Title: Mitochondrial disaggregase (Clpb) in Mus musculus

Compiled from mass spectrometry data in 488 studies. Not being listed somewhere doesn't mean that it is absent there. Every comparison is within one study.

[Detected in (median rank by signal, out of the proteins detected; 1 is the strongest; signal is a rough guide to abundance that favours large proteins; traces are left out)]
  late 2-cell embryo	no. 510 of 5200 (2 studies, 460 to 570)
  late 1-cell embryo	no. 540 of 5200 (2 studies, 470 to 620)
  MII oocytes	no. 630 of 5200 (3 studies, 540 to 640)
  mini-oocytes	no. 680 of 6000 (1 study)
  germinal vesicle oocytes	no. 620 of 3800 (2 studies, 360 to 890)
  oocytes	no. 500 of 2000 (8 studies, middle half 470 to 560)
  full-grown oocytes	no. 660 of 3200 (2 studies, 580 to 740)
  B16-F10 cells	no. 1100 of 7400 (1 study)
  8-cell embryo	no. 620 of 2400 (3 studies, 620 to 800)
  4-cell embryo	no. 600 of 2000 (3 studies, 540 to 790)
  kidney tubules	no. 1000 of 6100 (2 studies, 900 to 1200)
  cardiomyocytes	no. 1000 of 5800 (2 studies, 960 to 1100)
  oocytes and preimplantation embryos	no. 740 of 2600 (1 study)
  blastocyst	no. 960 of 4300 (4 studies, 910 to 2400)
  heart left ventricle	no. 980 of 4200 (5 studies, 520 to 1700)
  2-cell embryo	no. 670 of 1800 (2 studies, 530 to 810)
  N9 microglia	no. 1200 of 6300 (1 study)
  1-cell embryo	no. 750 of 2000 (2 studies, 680 to 820)
  ML-1 cells	no. 1400 of 7000 (1 study)
  glomeruli	no. 1700 of 9700 (1 study)
  B16 cells	no. 1300 of 5600 (1 study)
  morula	no. 880 of 2400 (4 studies, 660 to 1100)
  adipose tissue	no. 1500 of 6500 (1 study)
  muscle-tendon junction	no. 1100 of 3400 (1 study)
  diaphragm	no. 1500 of 6100 (1 study)
  right ventricle	no. 1300 of 4800 (4 studies, 1200 to 1600)
  left ventricle	no. 1300 of 4700 (6 studies, 1100 to 1500)
  metaphase II oocytes	no. 790 of 1600 (1 study)
  pluripotent stem cells	no. 1600 of 7000 (1 study)
  colon epithelial cells	no. 1700 of 6800 (3 studies, 1400 to 2100)
  Y1 cells	no. 1200 of 3400 (1 study)
  gastric epithelial cells	no. 1400 of 4400 (1 study)
  NSC-34 cells	no. 1700 of 6300 (1 study)
  dentate gyrus	no. 1500 of 4700 (1 study)
  spermatogonia	no. 1600 of 5900 (2 studies, 1500 to 1800)
  brown adipose tissue	no. 1500 of 4600 (9 studies, middle half 1400 to 1600)
  heart	no. 1400 of 3900 (29 studies, middle half 1100 to 1600)
  left atrium	no. 1600 of 5300 (2 studies, 1400 to 1800)
  sperm	no. 1400 of 4200 (3 studies, 1400 to 1800)
  right atrium	no. 1700 of 5500 (2 studies, 1400 to 1900)
  dorsal root ganglion	no. 2100 of 8800 (2 studies, 2000 to 2200)
  stomach	no. 2000 of 7700 (3 studies, 1800 to 4600)
  thalamus	no. 2200 of 8800 (1 study)
  cultured hippocampal neurons	no. 1600 of 4400 (1 study)
  kidney medullary cells	no. 1600 of 4200 (1 study)
  hepatocytes	no. 1700 of 4900 (4 studies, 1100 to 2700)
  Th17 cells	no. 1900 of 6000 (1 study)
  colon epithelium (Mus musculus with Citrobacter rodentium)	no. 1900 of 6300 (1 study)
  retina	no. 2000 of 6700 (4 studies, 180 to 5200)
  Neuro-2a cells	no. 2000 of 6900 (3 studies, 640 to 2500)
  KP-1 cells	no. 1500 of 3600 (1 study)
  MH22a cells	no. 2000 of 6300 (1 study)
  IMG microglial cells	no. 2200 of 7700 (2 studies, 1500 to 2900)
  spermatocytes	no. 2100 of 7000 (1 study)
  naive CD4+ T cells	no. 1600 of 4200 (2 studies)
  BV-2 cells	no. 2000 of 6200 (3 studies, 1900 to 2700)
  nucleus accumbens	no. 1900 of 5400 (1 study)
  skeletal muscle fibers	no. 1100 of 1800 (1 study)
  kidney	no. 1900 of 5100 (23 studies, middle half 1700 to 2200)
  J774A.1 cells	no. 2100 of 5900 (1 study)
  Purkinje cells	no. 1400 of 2600 (1 study)
  gonadal adipose tissue	no. 2200 of 6400 (1 study)
  kidney glomerulus	no. 2600 of 8800 (1 study)
  large intestine	no. 2400 of 7300 (1 study)
  cortical astrocytes	no. 2300 of 6500 (1 study)
  cancer-associated fibroblasts	no. 2100 of 5500 (1 study)
  KPK cells	no. 1700 of 3700 (1 study)
  CD8+ T cells	no. 2400 of 7100 (9 studies, middle half 2200 to 3400)
  hepatoma cells	no. 2600 of 8600 (1 study)
  activated CD4+ T cells	no. 1900 of 4600 (2 studies, 1300 to 2500)
  prefrontal cortex	no. 2200 of 6200 (3 studies, 1500 to 2900)
  pancreas	no. 2400 of 7400 (2 studies, 2200 to 2700)
  liver	no. 2000 of 5100 (75 studies, middle half 1700 to 2400)
  MIN6 cells	no. 2600 of 8300 (1 study)
  embryo	no. 2100 of 5400 (2 studies, 1400 to 2900)
  neuroblastoma tumor	no. 2700 of 8200 (2 studies, 2200 to 3200)
  MEF cells	no. 2100 of 5100 (1 study)
  mixed forebrain culture	no. 1700 of 3300 (1 study)
  gastruloids	no. 2100 of 5000 (1 study)
  skeletal muscle	no. 1800 of 3500 (10 studies, middle half 1300 to 2000)
  podocytes	no. 2200 of 5500 (2 studies, 1800 to 2600)
  testis	no. 2600 of 7200 (5 studies, 65 to 3700)
  mIMCD-3 cells	no. 2200 of 5100 (2 studies, 1900 to 2400)
  lymph node T cells	no. 2600 of 7000 (1 study)
  brainstem	no. 2200 of 5000 (2 studies, 1600 to 2700)
  pancreatic islets	no. 2600 of 7200 (4 studies, 2400 to 3100)
  Ba/F3 cells	no. 2200 of 4900 (3 studies, 1500 to 2400)
  intestinal organoids	no. 2300 of 5300 (2 studies, 2100 to 2400)
  cerebral cortex	no. 2500 of 6600 (9 studies, middle half 2400 to 2800)
  soleus muscle	no. 2200 of 4900 (4 studies, 1900 to 2600)
  heart infarct border zone	no. 1700 of 2900 (1 study)
  embryonic stem cells	no. 2200 of 5000 (24 studies, middle half 1900 to 2600)
  lung adenocarcinoma cells	no. 2400 of 5500 (1 study)
  striatum	no. 2500 of 6100 (6 studies, 2000 to 3000)
  neural stem cells	no. 2600 of 6500 (2 studies, 2200 to 3000)
  E0771 cells	no. 2500 of 6000 (1 study)
  forebrain	no. 2800 of 7600 (1 study)
  brain	no. 2500 of 5900 (31 studies, middle half 2100 to 3100)
  spinal cord neural stem cells	no. 2400 of 5400 (1 study)
  somites	no. 2800 of 7500 (1 study)
  fibroblasts	no. 2600 of 6400 (2 studies, 2500 to 2700)
  quadriceps muscle	no. 2100 of 4200 (2 studies, 1400 to 2900)
  glomerulus	no. 2300 of 5100 (4 studies, 850 to 3400)
  primary hepatocytes	no. 2300 of 4900 (2 studies, 2100 to 2500)
  hippocampus	no. 2400 of 5300 (22 studies, middle half 2100 to 2700)
  intestinal epithelial cells	no. 2800 of 7300 (1 study)
  blood progenitor cells	no. 3000 of 8300 (1 study)
  reprogrammed hepatocytes	no. 2100 of 3800 (1 study)
  ovary	no. 2800 of 6900 (2 studies, 2600 to 2900)
  cortical neurons	no. 2600 of 5800 (6 studies, 1500 to 3100)
  lung fibroblasts	no. 2800 of 7100 (1 study)
  Th2 cells	no. 2900 of 7200 (2 studies, 2500 to 3200)
  C2C12 cells	no. 2700 of 6100 (2 studies, 2300 to 3000)
  posterior presomitic mesoderm	no. 2900 of 7400 (1 study)
  tendon	no. 2100 of 3600 (1 study)
  hippocampal neurons	no. 2900 of 7300 (2 studies, 2600 to 3200)
  spinal cord	no. 2000 of 3300 (3 studies, 1300 to 2600)
  anterior presomitic mesoderm	no. 3000 of 7500 (1 study)
  Pfa1 cells	no. 2200 of 4100 (1 study)
  NIH-3T3 cells	no. 2600 of 5700 (5 studies, 1300 to 3000)
  GT1-7 cells	no. 2100 of 3700 (1 study)
  iKras PDAC cells	no. 2500 of 5100 (1 study)
  head	no. 2700 of 5800 (1 study)
  intestine	no. 2800 of 6200 (2 studies, 1900 to 3800)
  primary myoblasts	no. 2300 of 4100 (1 study)
  small intestine epithelium	no. 2500 of 4900 (1 study)
  mesangial cells	no. 2100 of 3500 (1 study)
  immortalized bone marrow-derived macrophages	no. 2500 of 4900 (3 studies, 2500 to 3000)
  retinal progenitor cells	no. 2500 of 4700 (1 study)
  osteoclasts	no. 2200 of 3500 (1 study)
  pre-B cells	no. 2100 of 3100 (1 study)
  tenocytes	no. 2900 of 6200 (1 study)
  forebrain excitatory neurons	no. 2500 of 4700 (1 study)
  AML12 cells	no. 2400 of 4100 (3 studies)
  activated splenocytes	no. 2700 of 5000 (1 study)
  spinal cord macrophages	no. 3500 of 8400 (1 study)
  NCU10K cells	no. 2300 of 3600 (1 study)
  B cells	no. 3300 of 7500 (1 study)
  cortical neurons (Mus musculus with West Nile virus)	no. 2700 of 4800 (1 study)
  hematopoietic progenitor cells	no. 3200 of 6600 (1 study)
  spinal cord stem cell cultures	no. 2700 of 4900 (1 study)
  embryonic fibroblasts	no. 3200 of 6800 (14 studies, middle half 2900 to 3600)
  visceral adipose tissue	no. 3700 of 8700 (1 study)
  subcutaneous adipose tissue	no. 3700 of 8700 (1 study)
  RAW264.7 cells	no. 2900 of 5300 (3 studies, 270 to 3300)
  small intestine	no. 3100 of 6000 (2 studies, 2400 to 3800)
  muscle	no. 2400 of 3500 (1 study)
  neural retina	no. 3200 of 6200 (2 studies, 2700 to 3600)
  circle of Willis	no. 2500 of 4000 (1 study)
  cardiac outflow tract	no. 3200 of 6200 (1 study)
  round spermatids	no. 3200 of 6100 (2 studies, 3100 to 3300)
  BMA3.1A7 cells	no. 3000 of 5500 (1 study)
  hypothalamus	no. 3400 of 6700 (4 studies, 2500 to 3800)
  bEnd.3 cells	no. 3100 of 5600 (1 study)
  Hepa 1-6 cells	no. 3300 of 6100 (2 studies, 3000 to 3500)
  lung tumor	no. 3100 of 5500 (1 study)
  cerebellum	no. 3200 of 6000 (7 studies, 1900 to 3600)
  splenic red pulp macrophages	no. 3400 of 6400 (1 study)
  epididymal white adipose tissue	no. 3100 of 5500 (4 studies, 2100 to 3700)
  cecum	no. 2700 of 4200 (1 study)
  pancreatic epithelial cells	no. 3100 of 5400 (1 study)
  primary neurons	no. 4100 of 9200 (1 study)
  glomerular endothelial cells	no. 2700 of 4000 (1 study)
  thymus	no. 3800 of 8000 (1 study)
  gastrocnemius muscle	no. 2700 of 4100 (3 studies, 1500 to 2800)
  LLC cells	no. 3200 of 5500 (1 study)
  T cells	no. 3500 of 6800 (2 studies, 3000 to 4000)
  cytotoxic T cells	no. 3400 of 6300 (4 studies, 3300 to 4700)
  cortico-hippocampal neurons	no. 2700 of 4000 (1 study)
  immortalized macrophages	no. 3100 of 4900 (1 study)
  colon (Mus musculus with Citrobacter rodentium)	no. 3000 of 4700 (1 study)
  brain endothelial cells	no. 3300 of 5500 (3 studies, 2000 to 3800)
  bone marrow-derived macrophages	no. 3900 of 7800 (3 studies, 3700 to 5300)
  gonadal white adipocytes	no. 3900 of 7600 (1 study)
  colon	no. 4100 of 8200 (4 studies, 3100 to 4700)
  lung	no. 3700 of 6600 (6 studies, 2900 to 5400)
  activated B cells	no. 4000 of 7800 (2 studies, 3500 to 4500)
  microglia	no. 3900 of 7400 (3 studies, 2700 to 5600)
  neocortex	no. 3300 of 5100 (1 study)
  LM3 cells	no. 3500 of 5800 (1 study)
  CD4+ T cells	no. 4000 of 7200 (4 studies, 3300 to 4500)
  small cell lung cancer cells	no. 3500 of 5700 (1 study)
  sciatic nerve	no. 3900 of 7000 (3 studies, 3700 to 4300)
  MutuDC cells	no. 3800 of 6400 (1 study)
  astrocytes	no. 3900 of 6800 (2 studies, 2700 to 5100)
  pancreatic cancer organoids	no. 3400 of 5100 (1 study)
  pancreatic cancer cells	no. 4000 of 7100 (1 study)
  thoracic aorta	no. 4200 of 7900 (1 study)
  bone marrow	no. 4200 of 7600 (2 studies, 2400 to 6000)
  AML cells	no. 3600 of 5600 (1 study)
  distal colon	no. 3800 of 6000 (1 study)
  subcutaneous white adipose tissue	no. 3900 of 6100 (3 studies, 2300 to 3900)
  proximal colon	no. 3900 of 5900 (1 study)
  CGR8 cells	no. 4000 of 6000 (1 study)
  pelvis	no. 4000 of 6100 (1 study)
  spleen	no. 4700 of 8300 (5 studies, 2400 to 5800)
  ileum	no. 4200 of 6100 (1 study)
  muscle stem cells	no. 4700 of 6900 (1 study)

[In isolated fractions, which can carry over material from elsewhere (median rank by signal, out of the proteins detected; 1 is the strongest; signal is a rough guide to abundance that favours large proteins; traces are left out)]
  heart left ventricle, soluble fraction	no. 420 of 3800 (1 study)
  brown adipose tissue, mitochondria	no. 480 of 2900 (2 studies, 380 to 580)
  heart, mitochondria	no. 400 of 1700 (3 studies, 290 to 420)
  heart, membranes	no. 770 of 4900 (1 study)
  kidney, mitochondria	no. 460 of 1600 (1 study)
  GT1-7 cells, mitochondria	no. 730 of 3400 (1 study)
  brown adipocytes, mitochondria	no. 720 of 3200 (1 study)
  kidney, extracted fraction	no. 640 of 2300 (1 study)
  heart, decellularized extracellular matrix	no. 770 of 2600 (1 study)
  brain, mitochondria	no. 840 of 3100 (1 study)
  mesothelial cells, membranes	no. 1000 of 3700 (1 study)
  retina, membranes	no. 1200 of 4200 (1 study)
  hippocampus, synaptosomes	no. 1800 of 8100 (1 study)
  liver, cytoplasm	no. 1700 of 6600 (1 study)
  cerebral cortex, synaptosomes	no. 2000 of 8100 (1 study)
  cerebral cortex, synaptoneurosomes	no. 2100 of 8600 (1 study)
  bone marrow, membranes	no. 2500 of 8500 (1 study)

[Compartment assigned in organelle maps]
  mitochondrion	cortical neurons, E14TG2a cells, RAW264.7 cells

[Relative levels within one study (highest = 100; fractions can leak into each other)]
  liver mitochondria 100, brown adipose tissue mitochondria 39, kidney mitochondria 36, heart mitochondria 20
  left ventricle 100, right ventricle 95, left atrium 44, right atrium 37
  kidney 100, thymus 2, spleen 1
  skeletal muscle 100, muscle-tendon junction 91, tendon 37
  BV-2 cells 100, microglia 13, cultured microglia 12
  heart 100, brain 62, kidney 60, liver 58, down to lung 21
  dorsal root ganglion 100, dorsal spinal cord 74, sciatic nerve 39, paw skin 16
  fractions of 4T1 cells: blebbisomes 100, 2800 g pellet 18, large extracellular vesicles 14, motile vesicles 12, down to small extracellular vesicles 11

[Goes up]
  LPS + IL-4 stimulation vs naive [primary B cells from mouse lymph nodes, activated in culture]: 7.7-fold (n=3)
  activated vs naive [primary B cells from mouse lymph nodes]: 8.7-fold (n=3)
  LPS and IL-4 (24 h) vs naive [CD19+ B cells sorted from lymph nodes of adult C57BL/6 mice]: 4.3-fold (n=3)
  anti-CD40 (40 h) vs naive [B cells purified from lymph nodes of adult C57BL/6 mice]: 3.1-fold (n=3)
  anti-CD40 + IL-4 (40 h) vs naive [B cells purified from lymph nodes of adult C57BL/6 mice]: 18-fold (n=3)
  anti-IgM (40 h) vs naive [B cells purified from lymph nodes of adult C57BL/6 mice]: 6-fold (n=3)
  anti-IgM + anti-CD40 (40 h) vs naive [B cells purified from lymph nodes of adult C57BL/6 mice]: 9.3-fold (n=3); this study has 2 more such comparisons
  cold (6 °C) for 24 h vs thermoneutrality (30 °C) [crude mitochondrial fraction from brown adipose tissue of adult mice]: 2.6-fold (n=3)
  cold (6 °C) for 3 days vs thermoneutrality (30 °C) [crude mitochondrial fraction from brown adipose tissue of adult mice]: 2.3-fold (n=3)
  cold (6 °C) for 7 days vs thermoneutrality (30 °C) [crude mitochondrial fraction from brown adipose tissue of adult mice]: 2-fold (n=3)
  CD3/CD28 activation for 24 h vs non-stimulated, empty vector [primary CD4+ T cells from mice transduced with an empty vector]: 1.7-fold (n=4)
  CD3/CD28 activation for 48 h vs non-stimulated, empty vector [primary CD4+ T cells from mice transduced with an empty vector]: 2-fold (n=4)
  CD3/CD28 stimulation for 48 h vs not stimulated, Foxk1 knockout [CD8+ T cells from wild-type mice]: 2.2-fold (n=4)
  wild-type C. rodentium-attached cells (6 dpi) vs uninfected [EpCAM+ colonic epithelial cells sorted from distal colon of C57BL/6 mice]: 1.9-fold (n=3)
  CRM12 C. rodentium-attached cells (6 dpi) vs uninfected [EpCAM+ colonic epithelial cells sorted from distal colon of C57BL/6 mice]: 1.8-fold (n=3)
  C. rodentium-attached vs non-attached cells, wild-type infection at 6 dpi [EpCAM+ colonic epithelial cells sorted from distal colon of C57BL/6 mice]: 1.5-fold (n=3)
  Lonp1 siRNA knockdown (48 h) vs non-targeting siRNA [immortalized mouse embryonic fibroblasts]: quantified only in LONP1 KD (n=3)
  Ssbp1 knockout vs control [ultrapure mitochondria isolated from hearts of 17-week-old mice]: 2-fold (n=5)
  Polrmt knockout vs control [Percoll-purified mitochondria from hearts of mice]: 3-fold (n=9)
  Tfam knockout vs control [Percoll-purified mitochondria from hearts of mice]: 2.7-fold (n=2)
  Mterf4 knockout vs control [Percoll-purified mitochondria from hearts of mice]: 2.9-fold (n=4)
  Lrpprc knockout vs control [Percoll-purified mitochondria from hearts of mice]: 2.3-fold (n=3)
  Twnk knockout vs control [Percoll-purified mitochondria from hearts of mice]: 2.3-fold (n=3)
  4 weeks vs 1 week of age [kidney of C57BL/6J mice]: 2.2-fold (n=10)
  Apc/Smad4 intestinal cancer cachexia vs wild-type littermates, males [liver of C57BL/6N-background mice]: 1.5-fold (n=2)
  IMT vs vehicle, both on a chow diet [liver tissue of adult male C57BL/6N mice on a chow diet]: 1.5-fold (n=3)
  IMT vs vehicle, both on a chow diet [ultrapure mitochondria isolated from liver of adult male C57BL/6N mice on a chow diet]: 1.6-fold (n=3)
  liver-specific Lonp1 knockout vs wild type [liver of mice]: 2-fold (n=3)
  postnatal day 5 vs day 2 [oocytes isolated from mouse ovaries]: 1.6-fold (n=6)
  24 h 2D culture of primary hepatocytes vs whole liver [primary hepatocytes isolated from liver of adult male C57BL/6NTac mice and 2D-cultured vs liver of adult male C57BL/6NTac mice]: quantified only in Cultured 24 h (n=8)
  cold (5 °C) vs thermoneutral (30 °C), 3 weeks [subcutaneous white adipose tissue of male C57BL/6J mice]: 2.4-fold (n=5)
  hypoxia vs normoxia, wild type [murine T cells]: 1.5-fold (n=4)
  5% protein vs 20% protein diet, both high-carbohydrate, wild type [white adipose tissue of mice]: 2.6-fold (n=4)

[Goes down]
  quizartinib (24 h) vs untreated [mouse Ba/F3 cells expressing FLT3-ITD with the insertion in the tyrosine kinase domain]: 1.6-fold (n=4)
  blastocyst vs full-grown oocyte [blastocysts from C57BL/6J female x PWK/PhJ male mice, cultured in vitro from 8-cell embryos vs full-grown oocytes of C57BL/6J female mice]: 2-fold (n=2)
  mTOR inhibitor (2 days) vs normal E4.5 [single pre-implantation mouse embryos]: 1.7-fold (n=5)
  mTOR inhibitor (5 days) vs normal E4.5 [single pre-implantation mouse embryos]: quantified only in E4.5 normal (n=4)
  Usp30 knockout vs wild type, IL-2 maintained [in vitro activated cytotoxic T lymphocytes from mouse, maintained in IL-2]: 3.4-fold (n=4)
  Usp30 knockout vs wild type, both restimulated with anti-CD3 for 4.5 h [in vitro activated cytotoxic T lymphocytes from mouse, maintained in IL-2]: 4.1-fold (n=4)
  Usp30 knockout vs wild type, both restimulated with anti-CD3 for 4.5 h plus cycloheximide [in vitro activated cytotoxic T lymphocytes from mouse, maintained in IL-2]: 4.6-fold (n=4)
  dTAG-V1 (24 h) vs DMSO [ZFP143-FKBP knock-in E14 mouse embryonic stem cells]: 2.5-fold (n=4)
  unilateral ureteral obstruction vs sham operation [kidney of adult mice]: 3.1-fold (n=5)
  SEKI melanoma xenograft cachexia vs tumour-free controls, females [liver of BALB/c nude mice]: 1.3-fold (n=2)
  Neisseria OMVs (50 µg/mL, 24 h) vs PBS [mouse macrophages in culture]: 3.2-fold (n=3)
  8F mini-oocytes (day 21) vs in vivo fully grown oocytes [oocyte-like cells (mini-oocytes) induced in culture from mouse embryonic stem cells vs fully grown oocytes collected from ovaries of mice]: 1.6-fold (n=3)
  Pkp2 conditional knockout vs control [right ventricle of mice]: 1.5-fold (n=5)
  Mov10l1 conditional knockout vs littermate control [testes of adult mice]: 2.7-fold (n=5)

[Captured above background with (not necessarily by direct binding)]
  anti-MYT1L pull-down vs IgG control, in heterozygous Myt1l mutant mice [immunoprecipitates from brain hemispheres of newborn (P0) mice]: quantified only in HET MYT1L IP (n=3)
  5' triphosphate ssRNA vs 5' hydroxyl ssRNA [nucleic acid affinity pull-downs from lysates of mouse RAW 264.7 macrophages]: 100000-fold (n=4)

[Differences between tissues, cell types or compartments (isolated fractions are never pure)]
  heart vs brown adipose tissue [Mus musculus mitochondria]: 1.7-fold lower (n=5)
  kidney vs brain [Mus musculus]: 1.4-fold higher (n=2)
  kidney vs brain [Mus musculus]: 1.5-fold higher (n=2)
  left atrium vs left ventricle [heart tissue of mice]: 2.3-fold lower (n=3)
  liver vs heart [Mus musculus mitochondria]: 4.1-fold higher (n=5)
  lobule layer 8 vs lobule layer 1 [hepatocytes sorted by CD73 and E-cadherin from mouse liver]: 1.7-fold lower (n=5)
  lung vs liver, ZT10 [Mus musculus nuclear extract]: 3.9-fold lower (n=3)
  mesangial cells vs endothelial cells [Mus musculus]: 1.5-fold higher (n=5)
  podocytes vs endothelial cells [Mus musculus]: 2-fold higher (n=5)
  right atrium vs right ventricle [heart tissue of mice]: 2.4-fold lower (n=3)
  tendon vs central muscle [soleus muscle of mice, dissected into parts]: 2.7-fold lower (n=4)
  tendon vs muscle-tendon junction [soleus muscle of mice, dissected into parts]: 2.6-fold lower (n=4)